## Compounds identified in coastal seawater dissolved organic matter near Imperial Beach and San Diego, California

Seawater from the surf zone and offshore near Imperial Beach and San Diego was collected in early 2020. Dissolved organic matter was concentrated by solid-phase extraction on PPL resin, then analysed by non-targeted liquid chromatography with tandem mass spectrometry in both ion modes. Compounds were named by library matching of their fragment spectra, so each identification is putative.

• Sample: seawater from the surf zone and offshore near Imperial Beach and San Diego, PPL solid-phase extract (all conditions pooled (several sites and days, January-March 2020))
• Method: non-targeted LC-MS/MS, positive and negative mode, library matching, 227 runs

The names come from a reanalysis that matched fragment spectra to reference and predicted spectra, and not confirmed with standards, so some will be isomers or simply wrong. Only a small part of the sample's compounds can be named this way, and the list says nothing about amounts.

Compound	Runs found in
Domoic acid	161/227
Loliolide	90/227
Phenylalanine	66/227
Bezafibrate	60/227
Dihydroactinidiolide	51/227
Losartan carboxylic acid	51/227
4-Acetamidoantipyrine	47/227
Gabapentin	36/227

Marine natural products appear alongside human pharmaceuticals. Domoic acid is a neurotoxin made by Pseudo-nitzschia diatoms. Bezafibrate, losartan carboxylic acid, the metamizole metabolite 4-acetamidoantipyrine and gabapentin are typical wastewater markers.